Rhodotorula toruloides 3-hydroxybutyryl-CoA dehydrogenase (RHTO_02800) [M7XXS3]

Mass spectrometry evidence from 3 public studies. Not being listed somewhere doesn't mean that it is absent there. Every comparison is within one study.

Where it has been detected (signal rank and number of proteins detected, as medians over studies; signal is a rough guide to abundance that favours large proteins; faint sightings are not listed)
  cultured cells | rank 610 of 3100 (1 study)

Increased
  xylose vs glucose as sole carbon source [Rhodotorula toruloides CBS 14 cells grown in batch bioreactor cultures under nitrogen limitation]: 2.5-fold (n=3)
  xylose vs glucose as carbon source, exponential phase [Rhodotorula toruloides CCT 7815 cells grown in batch bioreactors in chemically defined mineral medium]: 11-fold (n=2)